Proteome of cultured primary human skeletal muscle myotubes from lean donors and donors with obesity [1-295 of 3550]

Satellite cells were isolated from vastus lateralis biopsies of adult donors, expanded as myoblasts and differentiated into multinucleated myotubes in low-glucose medium with low serum and insulin. Whole-cell lysates were analysed after about a week of differentiation. Cells from lean donors and donors with obesity are combined here, so the list describes the shared protein content of these cultured muscle cells.

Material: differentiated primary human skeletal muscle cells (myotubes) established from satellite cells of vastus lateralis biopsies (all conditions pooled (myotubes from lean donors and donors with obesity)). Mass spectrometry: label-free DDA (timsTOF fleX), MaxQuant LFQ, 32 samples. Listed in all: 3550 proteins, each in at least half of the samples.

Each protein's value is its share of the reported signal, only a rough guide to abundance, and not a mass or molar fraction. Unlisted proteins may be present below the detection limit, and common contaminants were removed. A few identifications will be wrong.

VIM: 1.9%; TUBA1C: 1.4%; LGALS1: 1.4%; ACTC1: 1.4%; GAPDH: 1.3%; ACTG1: 1.1%; ANXA2/ANXA2P2: 0.98%; H2AC14/H2AC12/H2AJ/…: 0.91%; PKM: 0.73%; ENO1: 0.68%; ANXA5: 0.67%.
EEF1A1/EEF1A1P5: 0.63%; TUBB: 0.62%; S100A10: 0.57%; TUBB4B: 0.57%; HSPB1: 0.5%; HSPA8: 0.49%; LDHA: 0.48%; TMSB4X: 0.47%; CFL1: 0.47%; TUBB2A: 0.41%; PPIA: 0.39%.
PGK1: 0.38%; LMNA: 0.38%; HSPA5: 0.37%; ANXA1: 0.36%; MDH2: 0.35%; TMSB10: 0.35%; H4C1: 0.34%; ALDOA: 0.34%; ATP5F1B: 0.34%; ALDOC: 0.31%; TUBA1B: 0.31%.
LDHB: 0.31%; PFN1: 0.3%; RPS27A/UBA52/UBB/…: 0.29%; S100A11: 0.28%; GSTP1: 0.28%; DPYSL2: 0.28%; PGAM1: 0.28%; SOD2: 0.28%; TKT: 0.27%; PPIB: 0.26%; CLIC1: 0.25%.
HSP90AA1: 0.25%; YWHAZ: 0.25%; PRDX1: 0.25%; CAVIN1: 0.24%; CAP1: 0.24%; VAT1: 0.24%; P4HB: 0.24%; TPI1: 0.24%; MIF: 0.24%; CTSB: 0.24%; VCP: 0.23%.
RPL23: 0.23%; MDH1: 0.22%; SLC25A3: 0.22%; ACTR3: 0.22%; SERPINH1: 0.21%; FLNA: 0.21%; ATIC: 0.21%; PEBP1: 0.21%; RPSA: 0.2%; RPLP2: 0.2%; TPM2: 0.2%.
NPM1: 0.19%; HSPD1: 0.19%; ATP5F1A: 0.19%; MT2A/MT1G: 0.19%; ARF4: 0.19%; HSP90B1: 0.18%; EEF1G: 0.18%; DSTN: 0.18%; MYH9: 0.18%; CALR: 0.18%; PLIN3: 0.18%.
RPLP1: 0.18%; TPM4: 0.18%; TAGLN2: 0.18%; RPS5: 0.18%; UBA1: 0.18%; GPI: 0.18%; NAPG: 0.17%; PRDX5: 0.17%; AHNAK: 0.17%; ANPEP: 0.17%; H2BC12L/H2BC13/H2BC14/…: 0.17%.
FLNC: 0.17%; AKR1C3: 0.17%; RACK1: 0.17%; RTN4: 0.16%; RPL19: 0.16%; RPLP0/RPLP0P6: 0.16%; AKR1C1: 0.16%; EEF2: 0.16%; RPS8: 0.16%; FKBP1A: 0.16%; ERG28: 0.15%.
AIFM1: 0.15%; YWHAG: 0.15%; TUBB8/TUBB8B: 0.15%; STOM: 0.15%; MYL6B: 0.15%; STAT1: 0.15%; GSN: 0.15%; RPL18: 0.15%; PDIA3: 0.14%; PDIA6: 0.14%; RPL12: 0.14%.
VDAC2: 0.14%; TUBB3: 0.14%; CLTC: 0.14%; RPL11: 0.14%; CAV1: 0.14%; H3-3A: 0.14%; ADH5: 0.14%; VDAC1: 0.14%; ANXA6: 0.14%; UGDH: 0.14%; CKAP4: 0.14%.
ESD: 0.13%; VCL: 0.13%; PGD: 0.13%; PRDX6: 0.13%; NQO1: 0.13%; RAP1B/RAP1BL: 0.13%; YWHAE: 0.13%; UCHL1: 0.13%; RPL7A: 0.13%; GNB2: 0.13%; HNRNPH1: 0.13%.
ATP5PO: 0.13%; ARHGDIA: 0.13%; ACTN4: 0.13%; TCP1: 0.13%; HSPB6: 0.13%; PCBP1: 0.13%; MYO1C: 0.12%; CANX: 0.12%; SFPQ: 0.12%; LAMP1: 0.12%; TLN1: 0.12%.
NME2/NME2P1: 0.12%; AKR1B1: 0.12%; WDR1: 0.12%; RNH1: 0.12%; EIF4A1: 0.12%; YWHAB: 0.12%; RPL9: 0.12%; RPL5: 0.12%; SEPTIN2: 0.12%; S100A6: 0.12%; CYB5R3: 0.12%.
HADHA: 0.12%; CALD1: 0.12%; GNAI2: 0.12%; ARPC4: 0.12%; SLC25A6: 0.12%; PARK7: 0.12%; CD59: 0.12%; GNB1: 0.11%; RPL30: 0.11%; RPS16: 0.11%; SND1: 0.11%.
RTN3: 0.11%; SEPTIN11: 0.11%; MGST1: 0.11%; PLOD2: 0.11%; PSAP: 0.11%; IMMT: 0.11%; TPR: 0.11%; HNRNPK: 0.11%; RPN1: 0.11%; MSN: 0.11%; GOLGB1: 0.11%.
TXN: 0.11%; CRYAB: 0.11%; RAN: 0.11%; RPS4X: 0.11%; COTL1: 0.11%; MVP: 0.1%; SOD1: 0.1%; CTSD: 0.1%; PTBP1: 0.1%; PTGIS: 0.1%; GDI2: 0.1%.
YWHAQ: 0.1%; H1-5: 0.1%; HSPE1: 0.1%; RPS12: 0.1%; THY1: 0.1%; RAB1A: 0.1%; GNG12: 0.1%; RAB6A: 0.1%; MAP1B: 0.099%; PLEC: 0.097%; RPS10/RPS10P5: 0.097%.
SEC22B: 0.097%; RPS3A: 0.096%; COL1A1: 0.096%; TALDO1: 0.095%; ITGB1: 0.095%; HSP90AB1: 0.095%; HDLBP: 0.095%; NNMT: 0.094%; MYL6: 0.094%; RPL18A: 0.094%; HNRNPU: 0.094%.
G6PD: 0.094%; TXNRD1: 0.093%; CD81: 0.092%; GSTO1: 0.092%; MTPN: 0.092%; KANK1: 0.092%; PRDX2: 0.091%; LGALS3: 0.091%; SQOR: 0.09%; HSPA9: 0.09%; RPL22: 0.09%.
PYGB: 0.09%; HSPA1B/HSPA1A: 0.089%; COL6A1: 0.089%; RPL6: 0.089%; PPP1CA: 0.088%; CDC42: 0.087%; ATP5PD: 0.087%; RPS7: 0.087%; RPL7: 0.087%; S100A13: 0.087%; TPP1: 0.086%.
RPL14: 0.086%; PHPT1: 0.086%; RPL4: 0.085%; EIF5A/EIF5AL1: 0.084%; BASP1: 0.084%; DPP4: 0.084%; CD44: 0.084%; WARS1: 0.083%; ECHS1: 0.083%; ACAT1: 0.083%; EEF1D: 0.083%.
RPS20: 0.082%; CFL2: 0.082%; S100A4: 0.082%; RAD23B: 0.082%; ADH1B/ADH1A: 0.081%; RPS13: 0.081%; WDR48: 0.081%; SPTAN1: 0.081%; RPS3: 0.08%; GARS1: 0.08%; CAPNS1: 0.08%.
RPL27A: 0.079%; CALM3/CALM2/CALM1: 0.079%; CCT8: 0.079%; SPTBN1: 0.079%; PRDX3: 0.079%; RPL29: 0.078%; RPS26/RPS26P11: 0.078%; NT5E: 0.078%; CBR1: 0.078%; CAPZA1: 0.078%; TUBB6: 0.077%.
RPN2: 0.077%; PTGR1: 0.077%; HNRNPD: 0.077%; NAP1L1: 0.077%; PLS3: 0.076%; COPG1: 0.076%; ILF3: 0.076%; EHD2: 0.076%; RPL23A: 0.076%; BAZ1B: 0.075%; SEPTIN7: 0.074%.
PHB1: 0.074%; GANAB: 0.074%; SLC25A11: 0.073%; LRRC59: 0.073%; NCL: 0.073%; PCBP2: 0.072%; RPL38: 0.072%; RPS25: 0.072%; CORO1C: 0.072%; ST13/ST13P4/ST13P5: 0.072%; CAPZA2: 0.072%.
BDH2: 0.071%; RPS11: 0.071%; GLRX: 0.071%; XPO5: 0.071%; STIP1: 0.071%; CNN2: 0.07%; KPNB1: 0.07%; MAP4: 0.07%; PSME2: 0.07%.

Vimentin, tubulins, galectin-1 and annexins rank near the top, a pattern typical of cultured mesenchymal-derived cells. Alpha-cardiac actin, the actin isoform that predominates in developing and regenerating skeletal muscle, is among the most abundant proteins. Glycolytic enzymes (GAPDH, pyruvate kinase, enolase, lactate dehydrogenase A, phosphoglycerate kinase, aldolase) are also prominent; cultured myotubes remain less mature than adult muscle fibres, so their profile should not be read as that of muscle tissue. The 32 samples come from 16 donors (eight lean, eight with obesity), so they include repeat measurements of cells from the same individuals.